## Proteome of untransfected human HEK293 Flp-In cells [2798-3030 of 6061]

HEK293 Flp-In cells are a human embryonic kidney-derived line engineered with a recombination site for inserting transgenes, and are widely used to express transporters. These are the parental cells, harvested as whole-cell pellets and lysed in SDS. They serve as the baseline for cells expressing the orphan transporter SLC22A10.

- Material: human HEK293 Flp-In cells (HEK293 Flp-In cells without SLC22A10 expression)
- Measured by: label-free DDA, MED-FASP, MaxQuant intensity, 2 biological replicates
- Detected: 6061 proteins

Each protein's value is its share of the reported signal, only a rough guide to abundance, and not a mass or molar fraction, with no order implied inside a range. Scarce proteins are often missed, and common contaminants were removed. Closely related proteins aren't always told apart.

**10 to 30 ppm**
{"Gene": "ACAD11", "Accession": "Q709F0", "Name": "Acyl-CoA dehydrogenase family member 11"}
{"Gene": "ACSS1", "Accession": "Q9NUB1", "Name": "Acetyl-coenzyme A synthetase 2-like, mitochondrial"}
{"Gene": "ADAM10", "Accession": "O14672", "Name": "Disintegrin and metalloproteinase domain-containing protein 10"}
{"Gene": "ADPRS", "Accession": "Q9NX46", "Name": "ADP-ribosylhydrolase ARH3"}
{"Gene": "ALG1", "Accession": "Q9BT22", "Name": "Chitobiosyldiphosphodolichol beta-mannosyltransferase"}
{"Gene": "ANAPC4", "Accession": "Q9UJX5", "Name": "Anaphase-promoting complex subunit 4"}
{"Gene": "ANXA3", "Accession": "P12429", "Name": "Annexin A3"}
{"Gene": "APOBEC3C", "Accession": "Q9NRW3", "Name": "DNA dC->dU-editing enzyme APOBEC-3C"}
{"Gene": "APPL1", "Accession": "Q9UKG1", "Name": "DCC-interacting protein 13-alpha"}
{"Gene": "ARHGAP1", "Accession": "Q07960", "Name": "Rho GTPase-activating protein 1"}
{"Gene": "ATAD3B", "Accession": "Q5T9A4", "Name": "ATPase family AAA domain-containing protein 3B"}
{"Gene": "ATP11C", "Accession": "Q8NB49", "Name": "Phospholipid-transporting ATPase IG"}
{"Gene": "ATP2C1", "Accession": "P98194", "Name": "Calcium-transporting ATPase type 2C member 1"}
{"Gene": "ATP6V1H", "Accession": "Q9UI12", "Name": "V-type proton ATPase subunit H"}
{"Gene": "BCL2L13", "Accession": "Q9BXK5", "Name": "Bcl-2-like protein 13"}
{"Gene": "BEND3", "Accession": "Q5T5X7", "Name": "BEN domain-containing protein 3"}
{"Gene": "BIRC6", "Accession": "Q9NR09", "Name": "Dual E2 ubiquitin-conjugating enzyme/E3 ubiquitin-protein ligase BIRC6"}
{"Gene": "BRD1", "Accession": "O95696", "Name": "Bromodomain-containing protein 1"}
{"Gene": "BRMS1L", "Accession": "Q5PSV4", "Name": "Breast cancer metastasis-suppressor 1-like protein"}
{"Gene": "BROX", "Accession": "Q5VW32", "Name": "BRO1 domain-containing protein BROX"}
{"Gene": "CASP3", "Accession": "P42574", "Name": "Caspase-3"}
{"Gene": "CCDC134", "Accession": "Q9H6E4", "Name": "Coiled-coil domain-containing protein 134"}
{"Gene": "CDKN2AIP", "Accession": "Q9NXV6", "Name": "CDKN2A-interacting protein"}
{"Gene": "CETN2", "Accession": "P41208", "Name": "Centrin-2"}
{"Gene": "CGN", "Accession": "Q9P2M7", "Name": "Cingulin"}
{"Gene": "CHRAC1", "Accession": "Q9NRG0", "Name": "Chromatin accessibility complex protein 1"}
{"Gene": "CIAO2B", "Accession": "Q9Y3D0", "Name": "Cytosolic iron-sulfur assembly component 2B"}
{"Gene": "CLGN", "Accession": "O14967", "Name": "Calmegin"}
{"Gene": "CLK3", "Accession": "P49761", "Name": "Dual specificity protein kinase CLK3"}
{"Gene": "CNOT9", "Accession": "Q92600", "Name": "CCR4-NOT transcription complex subunit 9"}
{"Gene": "COTL1", "Accession": "Q14019", "Name": "Coactosin-like protein"}
{"Gene": "COX11", "Accession": "Q9Y6N1", "Name": "Cytochrome c oxidase assembly protein COX11, mitochondrial"}
{"Gene": "COX20", "Accession": "Q5RI15", "Name": "Cytochrome c oxidase assembly protein COX20, mitochondrial"}
{"Gene": "CTSZ", "Accession": "Q9UBR2", "Name": "Cathepsin Z"}
{"Gene": "CYFIP2", "Accession": "Q96F07", "Name": "Cytoplasmic FMR1-interacting protein 2"}
{"Gene": "DDX55", "Accession": "Q8NHQ9", "Name": "ATP-dependent RNA helicase DDX55"}
{"Gene": "DEGS1", "Accession": "O15121", "Name": "Sphingolipid delta(4)-desaturase DES1"}
{"Gene": "DENR", "Accession": "O43583", "Name": "Density-regulated protein"}
{"Gene": "DERL1", "Accession": "Q9BUN8", "Name": "Derlin-1"}
{"Gene": "DFFA", "Accession": "O00273", "Name": "DNA fragmentation factor subunit alpha"}
{"Gene": "DPM3", "Accession": "Q9P2X0", "Name": "Dolichol-phosphate mannosyltransferase subunit 3"}
{"Gene": "EHD4", "Accession": "Q9H223", "Name": "EH domain-containing protein 4"}
{"Gene": "EIF2D", "Accession": "P41214", "Name": "Eukaryotic translation initiation factor 2D"}
{"Gene": "EIF4G3", "Accession": "O43432", "Name": "Eukaryotic translation initiation factor 4 gamma 3"}
{"Gene": "EMC10", "Accession": "Q5UCC4", "Name": "ER membrane protein complex subunit 10"}
{"Gene": "EP400", "Accession": "Q96L91", "Name": "E1A-binding protein p400"}
{"Gene": "EPN1", "Accession": "Q9Y6I3", "Name": "Epsin-1"}
{"Gene": "EPS15", "Accession": "P42566", "Name": "Epidermal growth factor receptor substrate 15"}
{"Gene": "ERCC3", "Accession": "P19447", "Name": "General transcription and DNA repair factor IIH helicase/translocase subunit XPB"}
{"Gene": "EXD2", "Accession": "Q9NVH0", "Name": "Exonuclease 3'-5' domain-containing protein 2"}
{"Gene": "EXOC4", "Accession": "Q96A65", "Name": "Exocyst complex component 4"}
{"Gene": "FAH", "Accession": "P16930", "Name": "Fumarylacetoacetase"}
{"Gene": "FAM169A", "Accession": "Q9Y6X4", "Name": "Soluble lamin-associated protein of 75 kDa"}
{"Gene": "FBXO22", "Accession": "Q8NEZ5", "Name": "F-box only protein 22"}
{"Gene": "FIG4", "Accession": "Q92562", "Name": "Polyphosphoinositide phosphatase"}
{"Gene": "FKBP11", "Accession": "Q9NYL4", "Name": "Peptidyl-prolyl cis-trans isomerase FKBP11"}
{"Gene": "FLAD1", "Accession": "Q8NFF5", "Name": "FAD synthase"}
{"Gene": "FRG1", "Accession": "Q14331", "Name": "Protein FRG1"}
{"Gene": "FSIP2", "Accession": "Q5CZC0", "Name": "Fibrous sheath-interacting protein 2"}
{"Gene": "GABARAPL2", "Accession": "P60520", "Name": "Gamma-aminobutyric acid receptor-associated protein-like 2"}
{"Gene": "GADD45GIP1", "Accession": "Q8TAE8", "Name": "Large ribosomal subunit protein mL64"}
{"Gene": "GBA1", "Accession": "P04062", "Name": "Lysosomal acid glucosylceramidase"}
{"Gene": "GCLC", "Accession": "P48506", "Name": "Glutamate--cysteine ligase catalytic subunit"}
{"Gene": "GEMIN2", "Accession": "O14893", "Name": "Gem-associated protein 2"}
{"Gene": "GFM2", "Accession": "Q969S9", "Name": "Ribosome-releasing factor 2, mitochondrial"}
{"Gene": "GMPR2", "Accession": "Q9P2T1", "Name": "GMP reductase 2"}
{"Gene": "GNB4", "Accession": "Q9HAV0", "Name": "Guanine nucleotide-binding protein subunit beta-4"}
{"Gene": "GNG10", "Accession": "P50151", "Name": "Guanine nucleotide-binding protein G(I)/G(S)/G(O) subunit gamma-10"}
{"Gene": "GOLGA5", "Accession": "Q8TBA6", "Name": "Golgin subfamily A member 5"}
{"Gene": "GOSR1", "Accession": "O95249", "Name": "Golgi SNAP receptor complex member 1"}
{"Gene": "GTPBP1", "Accession": "O00178", "Name": "GTP-binding protein 1"}
{"Gene": "HEXIM1", "Accession": "O94992", "Name": "Protein HEXIM1"}
{"Gene": "HIF1AN", "Accession": "Q9NWT6", "Name": "Hypoxia-inducible factor 1-alpha inhibitor"}
{"Gene": "HS2ST1", "Accession": "Q7LGA3", "Name": "Heparan sulfate 2-O-sulfotransferase 1"}
{"Gene": "IRGQ", "Accession": "Q8WZA9", "Name": "Immunity-related GTPase family Q protein"}
{"Gene": "ISG20L2", "Accession": "Q9H9L3", "Name": "Interferon-stimulated 20 kDa exonuclease-like 2"}
{"Gene": "IST1", "Accession": "P53990", "Name": "IST1 homolog"}
{"Gene": "ITGA6", "Accession": "P23229", "Name": "Integrin alpha-6"}
{"Gene": "ITGAV", "Accession": "P06756", "Name": "Integrin alpha-V"}
{"Gene": "ITPR2", "Accession": "Q14571", "Name": "Inositol 1,4,5-trisphosphate-gated calcium channel ITPR2"}
{"Gene": "JUN", "Accession": "P05412", "Name": "Transcription factor Jun"}
{"Gene": "KGD4", "Accession": "P82909", "Name": "Alpha-ketoglutarate dehydrogenase component 4"}
{"Gene": "KIF2C", "Accession": "Q99661", "Name": "Kinesin-like protein KIF2C"}
{"Gene": "KIF5A", "Accession": "Q12840", "Name": "Kinesin heavy chain isoform 5A"}
{"Gene": "KMT2D", "Accession": "O14686", "Name": "Histone-lysine N-methyltransferase 2D"}
{"Gene": "LASP1", "Accession": "Q14847", "Name": "LIM and SH3 domain protein 1"}
{"Gene": "LRRC1", "Accession": "Q9BTT6", "Name": "Leucine-rich repeat-containing protein 1"}
{"Gene": "MAGED2", "Accession": "Q9UNF1", "Name": "Melanoma-associated antigen D2"}
{"Gene": "MAP2K2", "Accession": "P36507", "Name": "Dual specificity mitogen-activated protein kinase kinase 2"}
{"Gene": "MAPK3", "Accession": "P27361", "Name": "Mitogen-activated protein kinase 3"}
{"Gene": "MAX", "Accession": "P61244", "Name": "Protein max"}
{"Gene": "MBD2", "Accession": "Q9UBB5", "Name": "Methyl-CpG-binding domain protein 2"}
{"Gene": "MCCC1", "Accession": "Q96RQ3", "Name": "Methylcrotonoyl-CoA carboxylase subunit alpha, mitochondrial"}
{"Gene": "MEN1", "Accession": "O00255", "Name": "Menin"}
{"Gene": "MFF", "Accession": "Q9GZY8", "Name": "Mitochondrial fission factor"}
{"Gene": "MGME1", "Accession": "Q9BQP7", "Name": "Mitochondrial genome maintenance exonuclease 1"}
{"Gene": "MICU1", "Accession": "Q9BPX6", "Name": "Calcium uptake protein 1, mitochondrial"}
{"Gene": "MORF4L2", "Accession": "Q15014", "Name": "Mortality factor 4-like protein 2"}
{"Gene": "MPG", "Accession": "P29372", "Name": "DNA-3-methyladenine glycosylase"}
{"Gene": "MPHOSPH6", "Accession": "Q99547", "Name": "M-phase phosphoprotein 6"}
{"Gene": "MPV17", "Accession": "P39210", "Name": "Mitochondrial inner membrane protein Mpv17"}
{"Gene": "MRI1", "Accession": "Q9BV20", "Name": "Methylthioribose-1-phosphate isomerase"}
{"Gene": "MRPL20", "Accession": "Q9BYC9", "Name": "Large ribosomal subunit protein bL20m"}
{"Gene": "MRPL33", "Accession": "O75394", "Name": "Large ribosomal subunit protein bL33m"}
{"Gene": "MRPL35", "Accession": "Q9NZE8", "Name": "Large ribosomal subunit protein bL35m"}
{"Gene": "MRPL42", "Accession": "Q9Y6G3", "Name": "Large ribosomal subunit protein mL42"}
{"Gene": "MRPL51", "Accession": "Q4U2R6", "Name": "Large ribosomal subunit protein mL51"}
{"Gene": "MRPL54", "Accession": "Q6P161", "Name": "Large ribosomal subunit protein mL54"}
{"Gene": "MRPS12", "Accession": "O15235", "Name": "Small ribosomal subunit protein uS12m"}
{"Gene": "MRPS33", "Accession": "Q9Y291", "Name": "Small ribosomal subunit protein mS33"}
{"Gene": "MT-ND1", "Accession": "P03886", "Name": "NADH-ubiquinone oxidoreductase chain 1"}
{"Gene": "MTF2", "Accession": "Q9Y483", "Name": "Metal-response element-binding transcription factor 2"}
{"Gene": "MYO5B", "Accession": "Q9ULV0", "Name": "Unconventional myosin-Vb"}
{"Gene": "NAGLU", "Accession": "P54802", "Name": "Alpha-N-acetylglucosaminidase"}
{"Gene": "NAT14", "Accession": "Q8WUY8", "Name": "Probable N-acetyltransferase 14"}
{"Gene": "NDUFA11", "Accession": "Q86Y39", "Name": "NADH dehydrogenase [ubiquinone] 1 alpha subcomplex subunit 11"}
{"Gene": "NDUFB5", "Accession": "O43674", "Name": "NADH dehydrogenase [ubiquinone] 1 beta subcomplex subunit 5, mitochondrial"}
{"Gene": "NDUFS6", "Accession": "O75380", "Name": "NADH dehydrogenase [ubiquinone] iron-sulfur protein 6, mitochondrial"}
{"Gene": "NEK9", "Accession": "Q8TD19", "Name": "Serine/threonine-protein kinase Nek9"}
{"Gene": "NELFA", "Accession": "Q9H3P2", "Name": "Negative elongation factor A"}
{"Gene": "NFYC", "Accession": "Q13952", "Name": "Nuclear transcription factor Y subunit gamma"}
{"Gene": "NID1", "Accession": "P14543", "Name": "Nidogen-1"}
{"Gene": "NKAP", "Accession": "Q8N5F7", "Name": "NF-kappa-B-activating protein"}
{"Gene": "NPC1", "Accession": "O15118", "Name": "NPC intracellular cholesterol transporter 1"}
{"Gene": "NUDCD1", "Accession": "Q96RS6", "Name": "NudC domain-containing protein 1"}
{"Gene": "NUDCD2", "Accession": "Q8WVJ2", "Name": "NudC domain-containing protein 2"}
{"Gene": "NUP43", "Accession": "Q8NFH3", "Name": "Nucleoporin Nup43"}
{"Gene": "OCIAD2", "Accession": "Q56VL3", "Name": "OCIA domain-containing protein 2"}
{"Gene": "ORC2", "Accession": "Q13416", "Name": "Origin recognition complex subunit 2"}
{"Gene": "OVCA2", "Accession": "Q8WZ82", "Name": "Esterase OVCA2"}
{"Gene": "PACSIN2", "Accession": "Q9UNF0", "Name": "Protein kinase C and casein kinase substrate in neurons protein 2"}
{"Gene": "PAPSS2", "Accession": "O95340", "Name": "Bifunctional 3'-phosphoadenosine 5'-phosphosulfate synthase 2"}
{"Gene": "PCYOX1L", "Accession": "Q8NBM8", "Name": "Prenylcysteine oxidase 1-like"}
{"Gene": "PELO", "Accession": "Q9BRX2", "Name": "Protein pelota homolog"}
{"Gene": "PEX11B", "Accession": "O96011", "Name": "Peroxisomal membrane protein 11B"}
{"Gene": "PGP", "Accession": "A6NDG6", "Name": "Glycerol-3-phosphate phosphatase"}
{"Gene": "PHF2", "Accession": "O75151", "Name": "Lysine-specific demethylase PHF2"}
{"Gene": "PHF8", "Accession": "Q9UPP1", "Name": "Histone lysine demethylase PHF8"}
{"Gene": "PI4K2A", "Accession": "Q9BTU6", "Name": "Phosphatidylinositol 4-kinase type 2-alpha"}
{"Gene": "PICALM", "Accession": "Q13492", "Name": "Phosphatidylinositol-binding clathrin assembly protein"}
{"Gene": "PIGS", "Accession": "Q96S52", "Name": "GPI-anchor transamidase component PIGS"}
{"Gene": "PLCH1", "Accession": "Q4KWH8", "Name": "1-phosphatidylinositol 4,5-bisphosphate phosphodiesterase eta-1"}
{"Gene": "PLK1", "Accession": "P53350", "Name": "Serine/threonine-protein kinase PLK1"}
{"Gene": "POGLUT3", "Accession": "Q7Z4H8", "Name": "Protein O-glucosyltransferase 3"}
{"Gene": "POLA2", "Accession": "Q14181", "Name": "DNA polymerase alpha subunit B"}
{"Gene": "POLE", "Accession": "Q07864", "Name": "DNA polymerase epsilon catalytic subunit A"}
{"Gene": "POLR2J/POLR2J3/POLR2J2", "Accession": "P52435", "Name": "DNA-directed RNA polymerase II subunit RPB11-a"}
{"Gene": "POLR2L", "Accession": "P62875", "Name": "DNA-directed RNA polymerases I, II, and III subunit RPABC5"}
{"Gene": "POLR3A", "Accession": "O14802", "Name": "DNA-directed RNA polymerase III subunit RPC1"}
{"Gene": "PPIL2", "Accession": "Q13356", "Name": "RING-type E3 ubiquitin-protein ligase PPIL2"}
{"Gene": "PPP1R2/PPP1R2B", "Accession": "P41236", "Name": "Protein phosphatase inhibitor 2"}
{"Gene": "PRIM2", "Accession": "P49643", "Name": "DNA primase large subunit"}
{"Gene": "PRKAA1", "Accession": "Q13131", "Name": "5'-AMP-activated protein kinase catalytic subunit alpha-1"}
{"Gene": "PRKAR1A", "Accession": "P10644", "Name": "cAMP-dependent protein kinase type I-alpha regulatory subunit"}
{"Gene": "PRKRA", "Accession": "O75569", "Name": "Interferon-inducible double-stranded RNA-dependent protein kinase activator A"}
{"Gene": "PRPS2", "Accession": "P11908", "Name": "Ribose-phosphate pyrophosphokinase 2"}
{"Gene": "PRR14L", "Accession": "Q5THK1", "Name": "Protein PRR14L"}
{"Gene": "PRXL2A", "Accession": "Q9BRX8", "Name": "Peroxiredoxin-like 2A"}
{"Gene": "PSMD9", "Accession": "O00233", "Name": "26S proteasome non-ATPase regulatory subunit 9"}
{"Gene": "PSMG2", "Accession": "Q969U7", "Name": "Proteasome assembly chaperone 2"}
{"Gene": "PTGR3", "Accession": "Q8N4Q0", "Name": "Prostaglandin reductase 3"}
{"Gene": "PYCR3", "Accession": "Q53H96", "Name": "Pyrroline-5-carboxylate reductase 3"}
{"Gene": "QSOX2", "Accession": "Q6ZRP7", "Name": "Sulfhydryl oxidase 2"}
{"Gene": "RAB6B", "Accession": "Q9NRW1", "Name": "Ras-related protein Rab-6B"}
{"Gene": "RABGGTA", "Accession": "Q92696", "Name": "Geranylgeranyl transferase type-2 subunit alpha"}
{"Gene": "RANBP3", "Accession": "Q9H6Z4", "Name": "Ran-binding protein 3"}
{"Gene": "RAP1A", "Accession": "P62834", "Name": "Ras-related protein Rap-1A"}
{"Gene": "RGPD3", "Accession": "A6NKT7", "Name": "RanBP2-like and GRIP domain-containing protein 3"}
{"Gene": "RHOG", "Accession": "P84095", "Name": "Rho-related GTP-binding protein RhoG"}
{"Gene": "RNASEH2A", "Accession": "O75792", "Name": "Ribonuclease H2 subunit A"}
{"Gene": "RNF213", "Accession": "Q63HN8", "Name": "E3 ubiquitin-protein ligase RNF213"}
{"Gene": "RPTOR", "Accession": "Q8N122", "Name": "Regulatory-associated protein of mTOR"}
{"Gene": "RPUSD3", "Accession": "Q6P087", "Name": "Mitochondrial mRNA pseudouridine synthase RPUSD3"}
{"Gene": "RREB1", "Accession": "Q92766", "Name": "Ras-responsive element-binding protein 1"}
{"Gene": "RSU1", "Accession": "Q15404", "Name": "Ras suppressor protein 1"}
{"Gene": "SAMD1", "Accession": "Q6SPF0", "Name": "Sterile alpha motif domain-containing protein 1"}
{"Gene": "SAR1B", "Accession": "Q9Y6B6", "Name": "Small COPII coat GTPase SAR1B"}
{"Gene": "SCARB1", "Accession": "Q8WTV0", "Name": "Scavenger receptor class B member 1"}
{"Gene": "SCD5", "Accession": "Q86SK9", "Name": "Stearoyl-CoA desaturase 5"}
{"Gene": "SDHAF4", "Accession": "Q5VUM1", "Name": "Succinate dehydrogenase assembly factor 4, mitochondrial"}
{"Gene": "SEC24A", "Accession": "O95486", "Name": "Protein transport protein Sec24A"}
{"Gene": "SELENOI", "Accession": "Q9C0D9", "Name": "Ethanolaminephosphotransferase 1"}
{"Gene": "SERPINB1", "Accession": "P30740", "Name": "Leukocyte elastase inhibitor"}
{"Gene": "SETD3", "Accession": "Q86TU7", "Name": "Actin-histidine N-methyltransferase"}
{"Gene": "SETX", "Accession": "Q7Z333", "Name": "Probable helicase senataxin"}
{"Gene": "SFT2D3", "Accession": "Q587I9", "Name": "Vesicle transport protein SFT2C"}
{"Gene": "SLC25A17", "Accession": "O43808", "Name": "Peroxisomal membrane protein PMP34"}
{"Gene": "SLC27A3", "Accession": "Q5K4L6", "Name": "Long-chain fatty acid transport protein 3"}
{"Gene": "SLC30A7", "Accession": "Q8NEW0", "Name": "Zinc transporter 7"}
{"Gene": "SLC35A4", "Accession": "L0R6Q1", "Name": "SLC35A4 upstream open reading frame protein"}
{"Gene": "SLC37A4", "Accession": "O43826", "Name": "Glucose-6-phosphate exchanger SLC37A4"}
{"Gene": "SLC39A14", "Accession": "Q15043", "Name": "Metal cation symporter ZIP14"}
{"Gene": "SMAD2/SMAD3", "Accession": "Q15796", "Name": "Mothers against decapentaplegic homolog 2"}
{"Gene": "SMAD4", "Accession": "Q13485", "Name": "Mothers against decapentaplegic homolog 4"}
{"Gene": "SNRNP27", "Accession": "Q8WVK2", "Name": "U4/U6.U5 small nuclear ribonucleoprotein 27 kDa protein"}
{"Gene": "SNX1", "Accession": "Q13596", "Name": "Sorting nexin-1"}
{"Gene": "SNX12", "Accession": "Q9UMY4", "Name": "Sorting nexin-12"}
{"Gene": "SNX27", "Accession": "Q96L92", "Name": "Sorting nexin-27"}
{"Gene": "SRBD1", "Accession": "Q8N5C6", "Name": "S1 RNA-binding domain-containing protein 1"}
{"Gene": "SS18", "Accession": "Q15532", "Name": "Protein SSXT"}
{"Gene": "STOM", "Accession": "P27105", "Name": "Stomatin"}
{"Gene": "STXBP2", "Accession": "Q15833", "Name": "Syntaxin-binding protein 2"}
{"Gene": "SUGP1", "Accession": "Q8IWZ8", "Name": "SURP and G-patch domain-containing protein 1"}
{"Gene": "SYNGR2", "Accession": "O43760", "Name": "Synaptogyrin-2"}
{"Gene": "SYNJ2BP-COX16", "Accession": "A0A087WYV9", "Name": "Cytochrome c oxidase assembly protein COX16 homolog, mitochondrial"}
{"Gene": "TELO2", "Accession": "Q9Y4R8", "Name": "Telomere length regulation protein TEL2 homolog"}
{"Gene": "TFAP2A/TFAP2E", "Accession": "P05549", "Name": "Transcription factor AP-2-alpha"}
{"Gene": "TIMM10", "Accession": "P62072", "Name": "Mitochondrial import inner membrane translocase subunit Tim10"}
{"Gene": "TIMM8B", "Accession": "Q9Y5J9", "Name": "Mitochondrial import inner membrane translocase subunit Tim8 B"}
{"Gene": "TKFC", "Accession": "Q3LXA3", "Name": "Triokinase/FMN cyclase"}
{"Gene": "TMED1", "Accession": "Q13445", "Name": "Transmembrane emp24 domain-containing protein 1"}
{"Gene": "TMEM167A", "Accession": "Q8TBQ9", "Name": "Protein kish-A"}
{"Gene": "TMEM256", "Accession": "Q8N2U0", "Name": "Transmembrane protein 256"}
{"Gene": "TMX4", "Accession": "Q9H1E5", "Name": "Thioredoxin-related transmembrane protein 4"}
{"Gene": "TOMM34", "Accession": "Q15785", "Name": "Mitochondrial import receptor subunit TOM34"}
{"Gene": "TPBG", "Accession": "Q13641", "Name": "Trophoblast glycoprotein"}
{"Gene": "TPD52", "Accession": "P55327", "Name": "Tumor protein D52"}
{"Gene": "TPM1", "Accession": "P09493", "Name": "Tropomyosin alpha-1 chain"}
{"Gene": "TRIM33", "Accession": "Q9UPN9", "Name": "E3 ubiquitin-protein ligase TRIM33"}
{"Gene": "TSPYL1", "Accession": "Q9H0U9", "Name": "Testis-specific Y-encoded-like protein 1"}
{"Gene": "TWF2", "Accession": "Q6IBS0", "Name": "Twinfilin-2"}
{"Gene": "UBAC2", "Accession": "Q8NBM4", "Name": "Ubiquitin-associated domain-containing protein 2"}
{"Gene": "UPF3B", "Accession": "Q9BZI7", "Name": "Regulator of nonsense transcripts 3B"}
{"Gene": "UQCRH/UQCRHL", "Accession": "P07919", "Name": "Cytochrome b-c1 complex subunit 6, mitochondrial"}
{"Gene": "VPS45", "Accession": "Q9NRW7", "Name": "Vacuolar protein sorting-associated protein 45"}
{"Gene": "VTI1B", "Accession": "Q9UEU0", "Name": "Vesicle transport through interaction with t-SNAREs homolog 1B"}
{"Gene": "WDR11", "Accession": "Q9BZH6", "Name": "WD repeat-containing protein 11"}
{"Gene": "WDR70", "Accession": "Q9NW82", "Name": "WD repeat-containing protein 70"}
{"Gene": "WNK1", "Accession": "Q9H4A3", "Name": "Serine/threonine-protein kinase WNK1"}
{"Gene": "YIF1B", "Accession": "Q5BJH7", "Name": "Protein YIF1B"}
{"Gene": "ZMAT2", "Accession": "Q96NC0", "Name": "Zinc finger matrin-type protein 2"}
{"Gene": "ZNF598", "Accession": "Q86UK7", "Name": "E3 ubiquitin-protein ligase ZNF598"}
{"Gene": "ZNF830", "Accession": "Q96NB3", "Name": "Zinc finger protein 830"}